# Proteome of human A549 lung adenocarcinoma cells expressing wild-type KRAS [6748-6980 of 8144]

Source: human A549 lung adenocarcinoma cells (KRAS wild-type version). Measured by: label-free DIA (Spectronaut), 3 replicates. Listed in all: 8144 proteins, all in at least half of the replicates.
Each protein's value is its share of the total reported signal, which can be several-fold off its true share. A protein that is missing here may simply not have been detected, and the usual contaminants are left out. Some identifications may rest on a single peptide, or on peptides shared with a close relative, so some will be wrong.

6748. GEMIN6 – Gem-associated protein 6: 5.1 ppm
6749. CPNE4 – Copine-4: 5.1 ppm
6750. TNRC6A – Trinucleotide repeat-containing gene 6A protein: 5.1 ppm
6751. KLHL7 – Kelch-like protein 7: 5.1 ppm
6752. PRMT9 – Protein arginine N-methyltransferase 9: 5.1 ppm
6753. FBXW5 – F-box/WD repeat-containing protein 5: 5.1 ppm
6754. MICALL2 – MICAL-like protein 2: 5.1 ppm
6755. ANGEL2 – Protein angel homolog 2: 5.1 ppm
6756. GGT7 – Glutathione hydrolase 7: 5.1 ppm
6757. TSC1 – Hamartin: 5.1 ppm
6758. NFKBIA – NF-kappa-B inhibitor alpha: 5.1 ppm
6759. RWDD2B – RWD domain-containing protein 2B: 5.1 ppm
6760. CC2D2A – Coiled-coil and C2 domain-containing protein 2A: 5.1 ppm
6761. DOCK11 – Dedicator of cytokinesis protein 11: 5.1 ppm
6762. C2orf49 – Ashwin: 5 ppm
6763. CAVIN3 – Caveolae-associated protein 3: 5 ppm
6764. UGT2B7 – UDP-glucuronosyltransferase 2B7: 5 ppm
6765. PAAT – ATPase PAAT: 5 ppm
6766. AMPD3 – AMP deaminase 3: 5 ppm
6767. AZI2 – 5-azacytidine-induced protein 2: 5 ppm
6768. SLC25A51 – Mitochondrial nicotinamide adenine dinucleotide transporter SLC25A51: 5 ppm
6769. PGAP2 – Acyltransferase PGAP2: 5 ppm
6770. SLC26A11 – Sodium-independent sulfate anion transporter: 5 ppm
6771. ETFRF1 – Electron transfer flavoprotein regulatory factor 1: 5 ppm
6772. CDT1 – DNA replication factor Cdt1: 5 ppm
6773. CCDC167 – Coiled-coil domain-containing protein 167: 5 ppm
6774. C6orf120 – UPF0669 protein C6orf120: 5 ppm
6775. RAMAC – RNA guanine-N7 methyltransferase activating subunit: 5 ppm
6776. FBXO4 – F-box only protein 4: 5 ppm
6777. ST3GAL2 – CMP-N-acetylneuraminate-beta-galactosamide-alpha-2,3-sialyltransferase 2: 5 ppm
6778. TRNAU1AP – tRNA selenocysteine 1-associated protein 1: 5 ppm
6779. MARF1 – Meiosis regulator and mRNA stability factor 1: 5 ppm
6780. CDC40 – Pre-mRNA-processing factor 17: 5 ppm
6781. MLLT3 – Protein AF-9: 5 ppm
6782. USP1 – Ubiquitin carboxyl-terminal hydrolase 1: 5 ppm
6783. KDM8 – Bifunctional peptidase and arginyl-hydroxylase JMJD5: 5 ppm
6784. NFKBIE – NF-kappa-B inhibitor epsilon: 5 ppm
6785. CNOT6L – CCR4-NOT transcription complex subunit 6-like: 5 ppm
6786. ARHGAP10 – Rho GTPase-activating protein 10: 5 ppm
6787. SEZ6L2 – Seizure 6-like protein 2: 5 ppm
6788. DCAF4 – DDB1- and CUL4-associated factor 4: 5 ppm
6789. SINHCAF – SIN3-HDAC complex-associated factor: 5 ppm
6790. DDR1 – Epithelial discoidin domain-containing receptor 1: 5 ppm
6791. ICE2 – Little elongation complex subunit 2: 5 ppm
6792. MARCHF7 – E3 ubiquitin-protein ligase MARCHF7: 5 ppm
6793. STAMBPL1 – AMSH-like protease: 5 ppm
6794. BLM – RecQ-like DNA helicase BLM: 5 ppm
6795. FAM32A – Protein FAM32A: 5 ppm
6796. SNAP25 – Synaptosomal-associated protein 25: 4.9 ppm
6797. GPR180 – Integral membrane protein GPR180: 4.9 ppm
6798. DDX43 – Probable ATP-dependent RNA helicase DDX43: 4.9 ppm
6799. TJAP1 – Tight junction-associated protein 1: 4.9 ppm
6800. REX1BD – Required for excision 1-B domain-containing protein: 4.9 ppm
6801. R3HCC1L – Coiled-coil domain-containing protein R3HCC1L: 4.9 ppm
6802. SH3BP1 – SH3 domain-binding protein 1: 4.9 ppm
6803. TFDP1 – Transcription factor Dp-1: 4.9 ppm
6804. TGDS – dTDP-D-glucose 4,6-dehydratase: 4.9 ppm
6805. POMT2 – Protein O-mannosyl-transferase 2: 4.9 ppm
6806. MX1 – Interferon-induced GTP-binding protein Mx1: 4.9 ppm
6807. MTSS2 – Protein MTSS 2: 4.9 ppm
6808. BLTP2 – Bridge-like lipid transfer protein family member 2: 4.9 ppm
6809. EIF1B – Eukaryotic translation initiation factor 1b: 4.9 ppm
6810. SDCCAG8 – Serologically defined colon cancer antigen 8: 4.9 ppm
6811. MAP7D2 – MAP7 domain-containing protein 2: 4.9 ppm
6812. ITGA11 – Integrin alpha-11: 4.9 ppm
6813. TAB2 – TGF-beta-activated kinase 1 and MAP3K7-binding protein 2: 4.9 ppm
6814. ANKH – Mineralization regulator ANKH: 4.9 ppm
6815. MAD2L2 – Mitotic spindle assembly checkpoint protein MAD2B: 4.9 ppm
6816. NRSN2 – Neurensin-2: 4.9 ppm
6817. JMJD7 – Bifunctional peptidase and (3S)-lysyl hydroxylase JMJD7: 4.9 ppm
6818. TWNK – Twinkle mtDNA helicase: 4.9 ppm
6819. NUDT7 – Peroxisomal coenzyme A diphosphatase NUDT7: 4.9 ppm
6820. TRMU – Mitochondrial tRNA-specific 2-thiouridylase 1: 4.9 ppm
6821. FSTL1 – Follistatin-related protein 1: 4.9 ppm
6822. NOTCH2 – Neurogenic locus notch homolog protein 2: 4.9 ppm
6823. SMPDL3B – Acid sphingomyelinase-like phosphodiesterase 3b: 4.8 ppm
6824. APOBEC3B – DNA dC->dU-editing enzyme APOBEC-3B: 4.8 ppm
6825. NDFIP1 – NEDD4 family-interacting protein 1: 4.8 ppm
6826. TMEM231 – Transmembrane protein 231: 4.8 ppm
6827. ATAD3B – ATPase family AAA domain-containing protein 3B: 4.8 ppm
6828. ERCC6: 4.8 ppm
6829. ZFYVE27 – Protrudin: 4.8 ppm
6830. ENPP1 – Ectonucleotide pyrophosphatase/phosphodiesterase family member 1: 4.8 ppm
6831. WRN – Bifunctional 3'-5' exonuclease/ATP-dependent helicase WRN: 4.8 ppm
6832. FCGRT – IgG receptor FcRn large subunit p51: 4.8 ppm
6833. MIER3 – Mesoderm induction early response protein 3: 4.8 ppm
6834. PACS2 – Phosphofurin acidic cluster sorting protein 2: 4.8 ppm
6835. UBE2F – NEDD8-conjugating enzyme UBE2F: 4.8 ppm
6836. SAT2 – Thialysine N-epsilon-acetyltransferase: 4.8 ppm
6837. METTL6 – tRNA N(3)-cytidine methyltransferase METTL6: 4.8 ppm
6838. H3-3A – Histone H3.3: 4.8 ppm
6839. DUSP4 – Dual specificity protein phosphatase 4: 4.8 ppm
6840. SPA17 – Sperm surface protein Sp17: 4.8 ppm
6841. MYO10 – Unconventional myosin-X: 4.8 ppm
6842. RAB11FIP2 – Rab11 family-interacting protein 2: 4.8 ppm
6843. KIF18A – Kinesin-like protein KIF18A: 4.8 ppm
6844. ZDHHC6 – Palmitoyltransferase ZDHHC6: 4.8 ppm
6845. TAFAZZIN – Tafazzin: 4.8 ppm
6846. SVIL – Supervillin: 4.8 ppm
6847. MAP4K2 – Mitogen-activated protein kinase kinase kinase kinase 2: 4.8 ppm
6848. NUFIP1 – FMR1-interacting protein NUFIP1: 4.8 ppm
6849. KIAA0930 – Uncharacterized protein KIAA0930: 4.8 ppm
6850. SMURF2 – E3 ubiquitin-protein ligase SMURF2: 4.7 ppm
6851. SDHAF2 – Succinate dehydrogenase assembly factor 2, mitochondrial: 4.7 ppm
6852. IGFBP3 – Insulin-like growth factor-binding protein 3: 4.7 ppm
6853. NEDD9 – Enhancer of filamentation 1: 4.7 ppm
6854. SZRD1 – SUZ RNA-binding domain-containing: 4.7 ppm
6855. DNAL1 – Dynein axonemal light chain 1: 4.7 ppm
6856. TM4SF20 – Transmembrane 4 L6 family member 20: 4.7 ppm
6857. WDR89 – WD repeat-containing protein 89: 4.7 ppm
6858. SLC26A6 – Solute carrier family 26 member 6: 4.7 ppm
6859. GORAB – RAB6-interacting golgin: 4.7 ppm
6860. FRMD6 – FERM domain-containing protein 6: 4.7 ppm
6861. TYMP – Thymidine phosphorylase: 4.7 ppm
6862. TNS2 – Tensin-2: 4.7 ppm
6863. LEPROT – Leptin receptor gene-related protein: 4.7 ppm
6864. CES1 – Liver carboxylesterase 1: 4.7 ppm
6865. ZNF787 – Zinc finger protein 787: 4.7 ppm
6866. PRKAB2 – 5'-AMP-activated protein kinase subunit beta-2: 4.7 ppm
6867. SHB – SH2 domain-containing adapter protein B: 4.7 ppm
6868. MINDY1 – Ubiquitin carboxyl-terminal hydrolase MINDY-1: 4.7 ppm
6869. SORT1 – Sortilin: 4.7 ppm
6870. SUSD2 – Sushi domain-containing protein 2: 4.7 ppm
6871. KMT2A – Histone-lysine N-methyltransferase 2A: 4.7 ppm
6872. OBI1 – ORC ubiquitin ligase 1: 4.7 ppm
6873. SIAH1 – E3 ubiquitin-protein ligase SIAH1: 4.7 ppm
6874. CORO1A – Coronin-1A: 4.7 ppm
6875. BMI1 – Polycomb complex protein BMI-1: 4.6 ppm
6876. TENT2 – Poly(A) RNA polymerase GLD2: 4.6 ppm
6877. MAGI1 – Membrane-associated guanylate kinase, WW and PDZ domain-containing protein 1: 4.6 ppm
6878. ENC1 – Ectoderm-neural cortex protein 1: 4.6 ppm
6879. IRF5 – Interferon regulatory factor 5: 4.6 ppm
6880. PPFIBP2 – Liprin-beta-2: 4.6 ppm
6881. KLF16 – Krueppel-like factor 16: 4.6 ppm
6882. TMEM181 – Transmembrane protein 181: 4.6 ppm
6883. TRAM2 – Translocating chain-associated membrane protein 2: 4.6 ppm
6884. PLEKHM1 – Pleckstrin homology domain-containing family M member 1: 4.6 ppm
6885. CAMKK1 – Calcium/calmodulin-dependent protein kinase kinase 1: 4.6 ppm
6886. STK17A – Serine/threonine-protein kinase 17A: 4.6 ppm
6887. PPP1R3D – Protein phosphatase 1 regulatory subunit 3D: 4.6 ppm
6888. CDR2 – Cerebellar degeneration-related protein 2: 4.6 ppm
6889. DZIP3 – E3 ubiquitin-protein ligase DZIP3: 4.6 ppm
6890. PRPF40B – Pre-mRNA-processing factor 40 homolog B: 4.6 ppm
6891. CES3 – Carboxylesterase 3: 4.6 ppm
6892. MTMR11 – Myotubularin-related protein 11: 4.6 ppm
6893. UBE2J2 – Ubiquitin-conjugating enzyme E2 J2: 4.6 ppm
6894. PIP4P2 – Type 2 phosphatidylinositol 4,5-bisphosphate 4-phosphatase: 4.6 ppm
6895. PGGHG – Protein-glucosylgalactosylhydroxylysine glucosidase: 4.6 ppm
6896. CST3 – Cystatin-C: 4.6 ppm
6897. DOP1B – Protein DOP1B: 4.6 ppm
6898. MICA – MHC class I polypeptide-related sequence A: 4.6 ppm
6899. PPP1R37 – Protein phosphatase 1 regulatory subunit 37: 4.6 ppm
6900. GJA1 – Gap junction alpha-1 protein: 4.6 ppm
6901. HERPUD1 – Homocysteine-responsive endoplasmic reticulum-resident ubiquitin-like domain member 1 protein: 4.5 ppm
6902. METTL25 – Probable methyltransferase-like protein 25: 4.5 ppm
6903. TLE4 – Transducin-like enhancer protein 4: 4.5 ppm
6904. NID1 – Nidogen-1: 4.5 ppm
6905. FRMD5 – FERM domain-containing protein 5: 4.5 ppm
6906. SPEN – Msx2-interacting protein: 4.5 ppm
6907. AS3MT – Arsenite methyltransferase: 4.5 ppm
6908. SSNA1 – Microtubule nucleation factor SSNA1: 4.5 ppm
6909. RECQL4 – ATP-dependent DNA helicase Q4: 4.5 ppm
6910. RAB30 – Ras-related protein Rab-30: 4.5 ppm
6911. ZNF512B – Zinc finger protein 512B: 4.5 ppm
6912. RNASET2 – Ribonuclease T2: 4.5 ppm
6913. DHRSX – Polyprenol dehydrogenase: 4.5 ppm
6914. ANXA8 – Annexin A8: 4.5 ppm
6915. CYTH2 – Cytohesin-2: 4.5 ppm
6916. BTBD10 – BTB/POZ domain-containing protein 10: 4.5 ppm
6917. SLC35D2 – Nucleotide sugar transporter SLC35D2: 4.5 ppm
6918. CENPK – Centromere protein K: 4.5 ppm
6919. TAF8 – Transcription initiation factor TFIID subunit 8: 4.5 ppm
6920. SLC35A1 – CMP-sialic acid transporter: 4.5 ppm
6921. R3HDM1 – R3H domain-containing protein 1: 4.5 ppm
6922. NPR3 – Atrial natriuretic peptide receptor 3: 4.5 ppm
6923. TTC7A – Tetratricopeptide repeat protein 7A: 4.5 ppm
6924. DNAAF2 – Protein kintoun: 4.5 ppm
6925. OMA1 – Metalloendopeptidase OMA1, mitochondrial: 4.5 ppm
6926. SH3BGRL – Adapter SH3BGRL: 4.5 ppm
6927. TRIM9 – E3 ubiquitin-protein ligase TRIM9: 4.5 ppm
6928. DUSP11 – RNA/RNP complex-1-interacting phosphatase: 4.5 ppm
6929. CSNK1G1 – Casein kinase I isoform gamma-1: 4.5 ppm
6930. WLS – Protein wntless homolog: 4.5 ppm
6931. PABIR2 – PABIR family member 2: 4.5 ppm
6932. MED21 – Mediator of RNA polymerase II transcription subunit 21: 4.5 ppm
6933. DTWD1 – tRNA-uridine aminocarboxypropyltransferase 1: 4.5 ppm
6934. CCNE1 – G1/S-specific cyclin-E1: 4.4 ppm
6935. SYT1 – Synaptotagmin-1: 4.4 ppm
6936. GK – Glycerol kinase: 4.4 ppm
6937. SLC27A1 – Long-chain fatty acid transport protein 1: 4.4 ppm
6938. TNK2 – Activated CDC42 kinase 1: 4.4 ppm
6939. TMEM63A – Mechanosensitive cation channel TMEM63A: 4.4 ppm
6940. IP6K1 – Inositol hexakisphosphate kinase 1: 4.4 ppm
6941. FBN1 – Fibrillin-1: 4.4 ppm
6942. ID1 – DNA-binding protein inhibitor ID-1: 4.4 ppm
6943. SLC25A30 – Kidney mitochondrial carrier protein 1: 4.4 ppm
6944. FNBP1 – Formin-binding protein 1: 4.4 ppm
6945. MBTPS1 – Membrane-bound transcription factor site-1 protease: 4.4 ppm
6946. PTRH1 – Peptidyl-tRNA hydrolase: 4.4 ppm
6947. ICE1 – Little elongation complex subunit 1: 4.4 ppm
6948. MUS81 – Structure-specific endonuclease subunit MUS81: 4.4 ppm
6949. ACTR8 – Actin-related protein 8: 4.4 ppm
6950. BSDC1 – BSD domain-containing protein 1: 4.4 ppm
6951. ATP9B – Probable phospholipid-transporting ATPase IIB: 4.4 ppm
6952. ELF3 – ETS-related transcription factor Elf-3: 4.4 ppm
6953. TMEM94 – Transmembrane protein 94: 4.4 ppm
6954. ODC1 – Ornithine decarboxylase: 4.4 ppm
6955. SH3D19 – SH3 domain-containing protein 19: 4.4 ppm
6956. SYP – Synaptophysin: 4.4 ppm
6957. CDC42EP3 – Cdc42 effector protein 3: 4.4 ppm
6958. MFSD6 – Major facilitator superfamily domain-containing protein 6: 4.3 ppm
6959. ABL1 – Tyrosine-protein kinase ABL1: 4.3 ppm
6960. ZHX1 – Zinc fingers and homeoboxes protein 1: 4.3 ppm
6961. CCDC66 – Coiled-coil domain-containing protein 66: 4.3 ppm
6962. PHYHIPL – Phytanoyl-CoA hydroxylase-interacting protein-like: 4.3 ppm
6963. GIPC3 – PDZ domain-containing protein GIPC3: 4.3 ppm
6964. MCUR1 – Mitochondrial calcium uniporter regulator 1: 4.3 ppm
6965. COL6A1 – Collagen alpha-1(VI) chain: 4.3 ppm
6966. MSLN – Mesothelin: 4.3 ppm
6967. SIX5 – Homeobox protein SIX5: 4.3 ppm
6968. GATM – Glycine amidinotransferase, mitochondrial: 4.3 ppm
6969. MGAT4D – Alpha-1,3-mannosyl-glycoprotein 4-beta-N-acetylglucosaminyltransferase-like protein MGAT4D: 4.3 ppm
6970. GORASP1 – Golgi reassembly-stacking protein 1: 4.3 ppm
6971. SCML2 – Sex comb on midleg-like protein 2: 4.3 ppm
6972. AP1AR – AP-1 complex-associated regulatory protein: 4.3 ppm
6973. TCEAL3 – Transcription elongation factor A protein-like 3: 4.3 ppm
6974. FXN – Frataxin, mitochondrial: 4.3 ppm
6975. POGK – Pogo transposable element with KRAB domain: 4.3 ppm
6976. ANKRD49 – Ankyrin repeat domain-containing protein 49: 4.3 ppm
6977. TDRD15 – Tudor domain-containing protein 15: 4.3 ppm
6978. TTC7B – Tetratricopeptide repeat protein 7B: 4.3 ppm
6979. IGSF8 – Immunoglobulin superfamily member 8: 4.3 ppm
6980. THBD – Thrombomodulin: 4.3 ppm